**VPS4B – Vacuolar protein sorting 4 homolog B, Sus scrofa**

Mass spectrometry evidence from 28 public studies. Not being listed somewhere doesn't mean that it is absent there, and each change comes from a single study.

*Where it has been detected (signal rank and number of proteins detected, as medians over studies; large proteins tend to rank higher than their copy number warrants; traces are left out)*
* pancreatic ductal organoids [rank 1100 of 8300 (1 study)]
* pancreas [rank 990 of 6500 (2 studies, 690 to 1300)]
* proximal colon [rank 750 of 3500 (1 study)]
* peripheral blood mononuclear cells [rank 760 of 2800 (1 study)]
* jejunum [rank 850 of 3500 (1 study)]
* endometrium [rank 1100 of 5100 (1 study)]
* anterior pituitary cells [rank 1200 of 6400 (1 study)]
* airway leukocytes [rank 760 of 2400 (1 study)]
* jejunum [rank 600 of 1300 (1 study)]
* lung lower lobe [rank 940 of 3200 (1 study)]
* lung upper lobe [rank 950 of 2900 (1 study)]
* ileum [rank 1000 of 3300 (1 study)]
* jejunum (Sus scrofa domesticus with Porcine epidemic diarrhea virus) [rank 640 of 1300 (1 study)]
* lung [rank 1200 of 4600 (1 study)]
* cecum [rank 1100 of 3500 (1 study)]
* caudate nucleus [rank 1300 of 5100 (1 study)]
* IPEC-J2 cells [rank 860 of 2000 (1 study)]
* kidney [rank 1200 of 3300 (1 study)]
* pituitary gland [rank 1700 of 6400 (1 study)]
* IPEC-J2 cells (Sus scrofa with Salmonella enterica) [rank 980 of 2100 (1 study)]
* artery [rank 990 of 2100 (1 study)]
* cerebral cortex [rank 1500 of 4600 (1 study)]
* lung [rank 1500 of 4200 (2 studies, 760 to 2100)]
* vocal fold [rank 960 of 1600 (1 study)]
* distal colon [rank 1400 of 3200 (1 study)]
* breast [rank 1100 of 2200 (1 study)]
* liver [rank 1900 of 5600 (1 study)]
* stomach pylorus [rank 1400 of 3000 (1 study)]
* granulosa cells [rank 1800 of 3700 (2 studies, 1500 to 2100)]
* stomach fundus [rank 1500 of 2400 (1 study)]
* heart left ventricle [rank 2400 of 3500 (1 study)]
* longissimus dorsi muscle [rank 3000 of 5100 (1 study)]
* left atrium [rank 3300 of 5200 (1 study)]
* right ventricle [rank 3200 of 5000 (1 study)]
* right atrium [rank 3300 of 5200 (1 study)]
* left ventricle [rank 3300 of 5000 (1 study)]

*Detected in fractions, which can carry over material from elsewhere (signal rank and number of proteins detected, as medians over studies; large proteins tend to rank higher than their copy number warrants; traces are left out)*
* milk, extracellular vesicles [rank 80 of 280 (1 study)]
* seminal plasma, extracellular vesicles [rank 330 of 1200 (3 studies, 230 to 360)]

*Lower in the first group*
* 6 months vs 0 months old, large-body Lijiang pigs — longissimus dorsi muscle of large-body Lijiang pigs — 2× (n=3)